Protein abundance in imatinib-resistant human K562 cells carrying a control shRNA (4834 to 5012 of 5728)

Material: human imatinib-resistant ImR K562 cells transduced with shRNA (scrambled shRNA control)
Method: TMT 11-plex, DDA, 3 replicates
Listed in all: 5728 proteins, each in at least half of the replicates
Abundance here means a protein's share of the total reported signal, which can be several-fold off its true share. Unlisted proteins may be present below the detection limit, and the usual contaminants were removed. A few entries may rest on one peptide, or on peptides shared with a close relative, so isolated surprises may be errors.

| Gene | Protein | Abundance (ppm) | Seen in |
| --- | --- | --- | --- |
| ZMYM1 | Zinc finger MYM-type protein 1 | 5.1 | 3/3 |
| ZBED1 | E3 SUMO-protein ligase ZBED1 | 5.1 | 3/3 |
| NKAP | NF-kappa-B-activating protein | 5.1 | 3/3 |
| PTBP2 | Polypyrimidine tract-binding protein 2 | 5 | 3/3 |
| TMEM101 | Transmembrane protein 101 | 5 | 3/3 |
| ZNF518B | Zinc finger protein 518B | 5 | 3/3 |
| ARRDC1 | Arrestin domain-containing protein 1 | 5 | 3/3 |
| PSD4 | PH and SEC7 domain-containing protein 4 | 5 | 3/3 |
| FKBPL | FK506-binding protein-like | 5 | 3/3 |
| GPATCH11 | G patch domain-containing protein 11 | 5 | 2/3 |
| ANKRD49 | Ankyrin repeat domain-containing protein 49 | 5 | 3/3 |
| VPS13A | Intermembrane lipid transfer protein VPS13A | 5 | 3/3 |
| ATG13 | Autophagy-related protein 13 | 5 | 3/3 |
| UCKL1 | Uridine-cytidine kinase-like 1 | 5 | 3/3 |
| LIN9 | Protein lin-9 homolog | 5 | 3/3 |
| SNX14 | Sorting nexin-14 | 5 | 3/3 |
| FEM1B | Protein fem-1 homolog B | 5 | 3/3 |
| IRAK4 | Interleukin-1 receptor-associated kinase 4 | 5 | 3/3 |
| STRADA | STE20-related kinase adapter protein alpha | 5 | 3/3 |
| BPNT2 | Golgi-resident adenosine 3',5'-bisphosphate 3'-phosphatase | 4.9 | 3/3 |
| ASPM | Abnormal spindle-like microcephaly-associated protein | 4.9 | 3/3 |
| RRM2B | Ribonucleoside-diphosphate reductase subunit M2 B | 4.9 | 3/3 |
| FAM118A | Protein FAM118A | 4.9 | 3/3 |
| TBC1D20 | TBC1 domain family member 20 | 4.9 | 3/3 |
| MT-ND1 | NADH-ubiquinone oxidoreductase chain 1 | 4.9 | 3/3 |
| CCDC138 | Coiled-coil domain-containing protein 138 | 4.9 | 3/3 |
| LCMT2 | tRNA wybutosine-synthesizing protein 4 | 4.9 | 3/3 |
| EIF4ENIF1 | Eukaryotic translation initiation factor 4E transporter | 4.9 | 3/3 |
| CENPX | Centromere protein X | 4.9 | 3/3 |
| UBAP1 | Ubiquitin-associated protein 1 | 4.9 | 3/3 |
| EPC2 | Enhancer of polycomb homolog 2 | 4.9 | 3/3 |
| PNMA1 | Paraneoplastic antigen Ma1 | 4.9 | 3/3 |
| ASB6 | Ankyrin repeat and SOCS box protein 6 | 4.9 | 3/3 |
| NOTCH1 | Neurogenic locus notch homolog protein 1 | 4.8 | 3/3 |
| LMF2 | Lipase maturation factor 2 | 4.8 | 2/3 |
| GBP2 | Guanylate-binding protein 2 | 4.8 | 3/3 |
| SIRT6 | NAD-dependent protein deacylase sirtuin-6 | 4.8 | 3/3 |
| C19orf25 | UPF0449 protein C19orf25 | 4.8 | 3/3 |
| WNK4 | Serine/threonine-protein kinase WNK4 | 4.8 | 3/3 |
| HMBOX1 | Homeobox-containing protein 1 | 4.8 | 3/3 |
| SFXN2 | Sideroflexin-2 | 4.8 | 3/3 |
| MDP1 | Magnesium-dependent phosphatase 1 | 4.8 | 3/3 |
| LPGAT1 | Acyl-CoA:lysophosphatidylglycerol acyltransferase 1 | 4.7 | 3/3 |
| KLF1 | Krueppel-like factor 1 | 4.7 | 3/3 |
| TCF20 | Transcription factor 20 | 4.7 | 3/3 |
| PPCS | Phosphopantothenate--cysteine ligase | 4.7 | 3/3 |
| TARS3 | Threonine--tRNA ligase 2, cytoplasmic | 4.7 | 3/3 |
| OBI1 | ORC ubiquitin ligase 1 | 4.7 | 3/3 |
| ZCRB1 | Zinc finger CCHC-type and RNA-binding motif-containing protein 1 | 4.7 | 3/3 |
| NCOA7 | Nuclear receptor coactivator 7 | 4.7 | 3/3 |
| NTS | Neurotensin/neuromedin N | 4.7 | 3/3 |
| DGKA | Diacylglycerol kinase alpha | 4.7 | 3/3 |
| PCLAF | PCNA-associated factor | 4.7 | 3/3 |
| RCN1 | Reticulocalbin-1 | 4.7 | 2/3 |
| ST7 | Suppressor of tumorigenicity 7 protein | 4.7 | 3/3 |
| TENT2 | Poly(A) RNA polymerase GLD2 | 4.7 | 3/3 |
| WDR45 | WD repeat domain phosphoinositide-interacting protein 4 | 4.7 | 3/3 |
| SKI | Ski oncogene | 4.6 | 3/3 |
| VPS13B | Intermembrane lipid transfer protein VPS13B | 4.6 | 3/3 |
| PAN3 | PAN2-PAN3 deadenylation complex subunit PAN3 | 4.6 | 3/3 |
| GATD1 | Glutamine amidotransferase-like class 1 domain-containing protein 1 | 4.6 | 3/3 |
| RFWD3 | E3 ubiquitin-protein ligase RFWD3 | 4.6 | 3/3 |
| CRTC1 | CREB-regulated transcription coactivator 1 | 4.6 | 2/3 |
| ANKRD39 | Ankyrin repeat domain-containing protein 39 | 4.6 | 3/3 |
| LAMB1 | Laminin subunit beta-1 | 4.6 | 3/3 |
| ATP23 | Mitochondrial inner membrane protease ATP23 homolog | 4.6 | 3/3 |
| HMGN5 | High mobility group nucleosome-binding domain-containing protein 5 | 4.6 | 3/3 |
| GRPEL2 | GrpE protein homolog 2, mitochondrial | 4.5 | 3/3 |
| CAPN15 | Calpain-15 | 4.5 | 3/3 |
| PRAMEF14 | PRAME family member 14 | 4.5 | 3/3 |
| SCLY | Selenocysteine lyase | 4.5 | 3/3 |
| NFRKB | Nuclear factor related to kappa-B-binding protein | 4.5 | 3/3 |
| NME6 | Nucleoside diphosphate kinase 6 | 4.5 | 3/3 |
| ZCCHC4 | rRNA N(6)-adenosine-methyltransferase ZCCHC4 | 4.5 | 3/3 |
| MUL1 | Mitochondrial ubiquitin ligase activator of NFKB 1 | 4.5 | 2/3 |
| ERMAP | Erythroid membrane-associated protein | 4.5 | 2/3 |
| ADA | Adenosine deaminase | 4.5 | 3/3 |
| COQ6 | Ubiquinone biosynthesis monooxygenase COQ6, mitochondrial | 4.5 | 3/3 |
| FIZ1 | Flt3-interacting zinc finger protein 1 | 4.5 | 3/3 |
| YY1AP1 | YY1-associated protein 1 | 4.5 | 3/3 |
| AUTS2 | Autism susceptibility gene 2 protein | 4.5 | 3/3 |
| RUFY2 | RUN and FYVE domain-containing protein 2 | 4.5 | 3/3 |
| SFXN3 | Sideroflexin-3 | 4.4 | 3/3 |
| PRMT9 | Protein arginine N-methyltransferase 9 | 4.4 | 3/3 |
| HERPUD2 | Homocysteine-responsive endoplasmic reticulum-resident ubiquitin-like domain member 2 protein | 4.4 | 3/3 |
| KIF18B | Kinesin-like protein KIF18B | 4.4 | 3/3 |
| TGFBRAP1 | Transforming growth factor-beta receptor-associated protein 1 | 4.4 | 3/3 |
| RAMAC | RNA guanine-N7 methyltransferase activating subunit | 4.4 | 3/3 |
| PTPRF | Receptor-type tyrosine-protein phosphatase F | 4.4 | 3/3 |
| EVI5 | Ecotropic viral integration site 5 protein homolog | 4.4 | 3/3 |
| KAT2A | Histone acetyltransferase KAT2A | 4.4 | 3/3 |
| FAM234A | Protein FAM234A | 4.3 | 3/3 |
| NFKB2 | Nuclear factor NF-kappa-B p100 subunit | 4.3 | 3/3 |
| ZBTB21 | Zinc finger and BTB domain-containing protein 21 | 4.3 | 3/3 |
| CENPS | Centromere protein S | 4.3 | 3/3 |
| AHDC1 | Transcription factor Gibbin | 4.3 | 3/3 |
| S100A4 | Protein S100-A4 | 4.3 | 3/3 |
| GMFB | Glia maturation factor beta | 4.3 | 3/3 |
| POMGNT2 | Protein O-linked-mannose beta-1,4-N-acetylglucosaminyltransferase 2 | 4.3 | 2/3 |
| ICAM1 | Intercellular adhesion molecule 1 | 4.3 | 3/3 |
| HMX3 | Homeobox protein HMX3 | 4.3 | 3/3 |
| NCOA3 | Nuclear receptor coactivator 3 | 4.3 | 3/3 |
| SH2D2A | SH2 domain-containing protein 2A | 4.3 | 3/3 |
| TDRD3 | Tudor domain-containing protein 3 | 4.2 | 3/3 |
| MED19 | Mediator of RNA polymerase II transcription subunit 19 | 4.2 | 3/3 |
| PIAS1 | E3 SUMO-protein ligase PIAS1 | 4.2 | 3/3 |
| DCAF15 | DDB1- and CUL4-associated factor 15 | 4.2 | 3/3 |
| CMC2 | COX assembly mitochondrial protein 2 homolog | 4.2 | 3/3 |
| PEX26 | Peroxisome assembly protein 26 | 4.2 | 3/3 |
| CKMT1A | Creatine kinase U-type, mitochondrial | 4.2 | 3/3 |
| CLN3 | Battenin | 4.2 | 3/3 |
| CALCOCO1 | Calcium-binding and coiled-coil domain-containing protein 1 | 4.2 | 3/3 |
| IFI35 | Interferon-induced 35 kDa protein | 4.2 | 3/3 |
| CYB561A3 | Lysosomal membrane ascorbate-dependent ferrireductase CYB561A3 | 4.2 | 3/3 |
| COQ5 | 2-methoxy-6-polyprenyl-1,4-benzoquinol methylase, mitochondrial | 4.1 | 3/3 |
| DOP1B | Protein DOP1B | 4.1 | 3/3 |
| PKN2 | Serine/threonine-protein kinase N2 | 4.1 | 2/3 |
| SGMS1 | Phosphatidylcholine:ceramide cholinephosphotransferase 1 | 4.1 | 3/3 |
| UCK1 | Uridine-cytidine kinase 1 | 4.1 | 3/3 |
| ACP2 | Lysosomal acid phosphatase | 4.1 | 3/3 |
| CLK3 | Dual specificity protein kinase CLK3 | 4.1 | 3/3 |
| ECM1 | Extracellular matrix protein 1 | 4.1 | 3/3 |
| ZNF512B | Zinc finger protein 512B | 4.1 | 3/3 |
| ACOX3 | Peroxisomal acyl-coenzyme A oxidase 3 | 4.1 | 3/3 |
| ZBTB33 | Transcriptional regulator Kaiso | 4.1 | 3/3 |
| NUDT19 | Acyl-coenzyme A diphosphatase NUDT19 | 4.1 | 3/3 |
| DPY19L1 | Protein C-mannosyl-transferase DPY19L1 | 4.1 | 3/3 |
| ACTMAP | Actin maturation protease | 4.1 | 2/3 |
| MCM10 | Protein MCM10 homolog | 4.1 | 3/3 |
| MEIS3P1 | Putative homeobox protein Meis3-like 1 | 4.1 | 3/3 |
| HSP90AA4P | Putative heat shock protein HSP 90-alpha A4 | 4.1 | 2/3 |
| FAM83A | Protein FAM83A | 4 | 3/3 |
| RBM23 | Probable RNA-binding protein 23 | 4 | 3/3 |
| COX18 | Cytochrome c oxidase assembly protein COX18, mitochondrial | 4 | 3/3 |
| PNMA8A | Paraneoplastic antigen-like protein 8A | 4 | 3/3 |
| CENPQ | Centromere protein Q | 4 | 3/3 |
| THEMIS2 | Protein THEMIS2 | 4 | 3/3 |
| KANSL2 | KAT8 regulatory NSL complex subunit 2 | 4 | 3/3 |
| TRIM58 | E3 ubiquitin-protein ligase TRIM58 | 4 | 3/3 |
| COX17 | Cytochrome c oxidase copper chaperone | 4 | 3/3 |
| XRCC3 | DNA repair protein XRCC3 | 4 | 3/3 |
| TSEN2 | tRNA-splicing endonuclease subunit Sen2 | 4 | 3/3 |
| WWC2 | Protein WWC2 | 4 | 3/3 |
| HSF2 | Heat shock factor protein 2 | 4 | 3/3 |
| PROS1 | Vitamin K-dependent protein S | 3.9 | 3/3 |
| LEPR | Leptin receptor | 3.9 | 3/3 |
| SCYL3 | Protein-associating with the carboxyl-terminal domain of ezrin | 3.9 | 3/3 |
| DYNC2I2 | Cytoplasmic dynein 2 intermediate chain 2 | 3.9 | 3/3 |
| TAF10 | Transcription initiation factor TFIID subunit 10 | 3.9 | 3/3 |
| PYCARD | Apoptosis-associated speck-like protein containing a CARD | 3.9 | 3/3 |
| DUSP9 | Dual specificity protein phosphatase 9 | 3.9 | 3/3 |
| RC3H1 | Roquin-1 | 3.9 | 3/3 |
| RAB29 | Ras-related protein Rab-7L1 | 3.9 | 3/3 |
| BRWD1 | Bromodomain and WD repeat-containing protein 1 | 3.9 | 3/3 |
| STIM2 | Stromal interaction molecule 2 | 3.9 | 3/3 |
| COCH | Cochlin | 3.9 | 3/3 |
| PDZD11 | PDZ domain-containing protein 11 | 3.9 | 3/3 |
| BORCS5 | BLOC-1-related complex subunit 5 | 3.9 | 3/3 |
| CDK17 | Cyclin-dependent kinase 17 | 3.9 | 3/3 |
| EMP3 | Epithelial membrane protein 3 | 3.8 | 3/3 |
| MARF1 | Meiosis regulator and mRNA stability factor 1 | 3.8 | 3/3 |
| TRMT2B | tRNA (uracil-5-)-methyltransferase homolog B | 3.8 | 3/3 |
| PRXL2B | Prostamide/prostaglandin F synthase | 3.8 | 3/3 |
| PI4K2B | Phosphatidylinositol 4-kinase type 2-beta | 3.8 | 3/3 |
| TMEM167B | Protein kish-B | 3.8 | 3/3 |
| PPM1B | Protein phosphatase 1B | 3.8 | 3/3 |
| TEX2 | Testis-expressed protein 2 | 3.8 | 3/3 |
| ZZZ3 | ZZ-type zinc finger-containing protein 3 | 3.8 | 3/3 |
| TMEM131L | Transmembrane protein 131-like | 3.8 | 3/3 |
| LIAS | Lipoyl synthase, mitochondrial | 3.8 | 3/3 |
| RNF25 | E3 ubiquitin-protein ligase RNF25 | 3.8 | 3/3 |
| CEP57 | Centrosomal protein of 57 kDa | 3.8 | 3/3 |
| ANO6 | Anoctamin-6 | 3.8 | 3/3 |
| AP5B1 | AP-5 complex subunit beta-1 | 3.7 | 3/3 |
| JAGN1 | Protein jagunal homolog 1 | 3.7 | 3/3 |
| KIF18A | Kinesin-like protein KIF18A | 3.7 | 3/3 |
| OSBPL11 | Oxysterol-binding protein-related protein 11 | 3.7 | 3/3 |
| ELF2 | ETS-related transcription factor Elf-2 | 3.7 | 3/3 |
| FBXO30 | F-box only protein 30 | 3.7 | 3/3 |